Title: Ap5z1 AP-5 complex subunit zeta-1, Mus musculus

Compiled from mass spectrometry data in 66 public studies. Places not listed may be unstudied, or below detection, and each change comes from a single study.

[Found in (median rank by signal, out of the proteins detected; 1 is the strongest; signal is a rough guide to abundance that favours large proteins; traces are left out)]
Th17 cells [#2400 of 6000 (1 study)]
alveolar macrophages [#2000 of 4000 (1 study)]
retina [#2700 of 6500 (2 studies, 1600 to 3700)]
visceral adipose tissue [#3100 of 8700 (1 study)]
cortical neurons [#3200 of 8600 (1 study)]
subcutaneous adipose tissue [#3400 of 8700 (1 study)]
cardiomyocytes [#2700 of 5500 (1 study)]
liver-recruited macrophages [#2500 of 4600 (1 study)]
brown adipose tissue [#3800 of 7900 (1 study)]
naive CD4+ T cells [#3100 of 4500 (1 study)]
IMG microglial cells [#4000 of 7700 (2 studies, 3300 to 4800)]
cerebral cortex [#3700 of 6600 (1 study)]
hepatocytes [#4000 of 7700 (2 studies, 2900 to 5100)]
γδT17 cells [#3600 of 6100 (1 study)]
embryo head [#4000 of 7400 (1 study)]
primary neurons [#4500 of 9200 (1 study)]
BV-2 cells [#4000 of 7100 (2 studies, 3900 to 4100)]
C2C12 cells [#4100 of 7200 (1 study)]
preosteoclasts [#3700 of 5600 (1 study)]
bone marrow-derived macrophages [#4000 of 6500 (3 studies, 2500 to 4000)]
immortalized bone marrow-derived macrophages [#3600 of 5400 (2 studies, 2900 to 4300)]
spinal cord macrophages [#4500 of 8400 (1 study)]
microglia [#4200 of 6700 (2 studies, 4100 to 4300)]
B cells [#4300 of 7000 (2 studies, 4100 to 4500)]
podocytes [#4500 of 7400 (1 study)]
liver [#4500 of 7200 (11 studies, middle half 3700 to 4700)]
splenic red pulp macrophages [#4500 of 6400 (1 study)]
cultured microglia [#4700 of 7000 (1 study)]
blood progenitor cells [#5100 of 8300 (1 study)]
peritoneal macrophages [#4800 of 6800 (1 study)]
gonadal white adipocytes [#5100 of 7600 (1 study)]
pancreatic islets [#5300 of 8500 (2 studies, 5200 to 5500)]
brain [#5300 of 8200 (2 studies, 3600 to 7000)]
colon epithelial cells [#5300 of 7700 (1 study)]
forebrain [#5300 of 7600 (1 study)]
kidney [#6300 of 11000 (1 study)]
lung [#6000 of 9400 (2 studies, 5500 to 6400)]
fibroblasts [#5500 of 7900 (1 study)]
testis [#6000 of 9500 (2 studies, 4800 to 7200)]
thalamus [#5900 of 8800 (1 study)]
glomeruli [#6800 of 9700 (1 study)]

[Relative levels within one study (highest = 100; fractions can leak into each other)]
BV-2 cells 100, cultured microglia 51, microglia 31

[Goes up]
membrane fraction of bone marrow cells from INR leukemic mice co-cultured with bone marrow endothelial cells | Compound 27 Elovl1 inhibitor (7 days) vs vehicle | 1.9-fold (n=3)
mouse EPP2 pancreatic cancer cells with doxycycline-induced Cas9 | 50 nM rapamycin (40 h) vs DMSO in Ctu1 knockout cells | 1.7-fold (n=5)
mouse EPP2 pancreatic cancer cells with doxycycline-induced Cas9 | 50 nM rapamycin (40 h) vs DMSO in Elp3 knockout cells | 1.6-fold (n=5)
mouse Hepa1-6 hepatoma cells | 6-AN/Cys@ZIF-8 (24 h) vs untreated | 1.5-fold (n=4)
livers of adult female mice after 24 h fasting | hepatocyte Tsc1 knockout vs wild type | 1.4-fold (n=4)
cytoplasmic fraction of livers from 3-month-old C57BL/6 mice | hepatocyte-specific Atg7 knockout vs control | 2.2-fold
acutely isolated (CD11b MACS) microglia from mice | Cln3Δex7/8 homozygous vs control, at 3 months of age | 1.8-fold (n=5)
pancreatic islets of female mice | beta-cell Vps41 knockout vs floxed control | 2.1-fold (n=3)

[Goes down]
primary B cells from mouse lymph nodes | activated vs naive | 2.7-fold (n=3)
CD19+ B cells sorted from lymph nodes of adult C57BL/6 mice | LPS and IL-4 (24 h) vs naive | 2.2-fold (n=3)
splenic CD23+ B cells from mice, purified and stimulated in vitro | TLR9 ligand added vs none, in Rock1 knockout B cells stimulated with anti-IgM and anti-CD40 | 1.3-fold (n=4)
B cells purified from lymph nodes of adult C57BL/6 mice | anti-CD40 + IL-4 (40 h) vs naive | 2.3-fold (n=3)
B cells purified from lymph nodes of adult C57BL/6 mice | anti-IgM (40 h) vs naive | 3.3-fold (n=3)
B cells purified from lymph nodes of adult C57BL/6 mice | anti-IgM + anti-CD40 (40 h) vs naive | 2.5-fold (n=3)
B cells purified from lymph nodes of adult C57BL/6 mice | anti-IgM + anti-CD40 + IL-4 (40 h) vs naive | 3.6-fold (n=3)
B cells purified from lymph nodes of adult C57BL/6 mice | anti-IgM + IL-4 (40 h) vs naive | 3.3-fold (n=3)
CD8+ T cells from wild-type mice | CD3/CD28 stimulation for 48 h vs not stimulated, Foxk1 knockout | 2-fold (n=4)
mouse embryonic fibroblasts and early iPSC colonies during reprogramming with Yamanaka factors | CYLD-deficient vs wild-type, day 3 of reprogramming | 1.6-fold (n=3)
mouse embryonic fibroblasts and early iPSC colonies during reprogramming with Yamanaka factors | CYLD-deficient vs wild-type, day 4 of reprogramming | quantified only in WT day 4 (n=3)
immortalized mouse macrophages (wild type) | LPS (6 h) vs untreated | 4.4-fold (n=3)
immortalized mouse macrophages with CRISPR MARCKS knockout | LPS (6 h) vs untreated, in MARCKS knockout cells | 3.1-fold (n=3)
cytoplasmic fraction of livers from 3-month-old C57BL/6 mice | p62 T352A knock-in vs p62 wild type, both with hepatocyte Atg7 knockout | 1.9-fold
mouse MBEC4 brain microvascular endothelial cells | low arginine vs normal arginine medium, both with DMSO | 1.7-fold (n=3)
mouse MBEC4 brain microvascular endothelial cells | low arginine vs normal arginine medium, both with GCN2iB | 1.8-fold (n=3)

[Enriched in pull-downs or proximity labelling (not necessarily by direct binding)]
streptavidin pull-downs of biotin-tetrazine clicked proteins from mouse DC2.4 dendritic cells | 10 µM sterculic acid vs vehicle, no LPS | 2.1-fold (n=3)
anti-HA pull-downs from immortalized mouse embryonic fibroblasts | LysoTag lysosome IP vs mock IP, wild-type VPS35 | 8.3-fold (n=6)
anti-HA pull-downs from immortalized mouse embryonic fibroblasts | LysoTag lysosome IP vs mock IP, VPS35 D620N | 12-fold (n=6)